## APEX1 (DNA-(apurinic or apyrimidinic site) endonuclease), Macaca fascicularis

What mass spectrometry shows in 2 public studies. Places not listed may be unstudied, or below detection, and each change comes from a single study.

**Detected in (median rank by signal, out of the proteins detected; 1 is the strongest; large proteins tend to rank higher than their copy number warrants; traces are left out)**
cerebral cortex — #1300 of 5300 (1 study)
spinal cord — #1700 of 5200 (1 study)

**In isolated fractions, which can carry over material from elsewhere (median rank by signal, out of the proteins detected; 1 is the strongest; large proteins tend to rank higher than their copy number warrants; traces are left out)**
cerebral cortex, synaptosomes — #2200 of 7900 (1 study)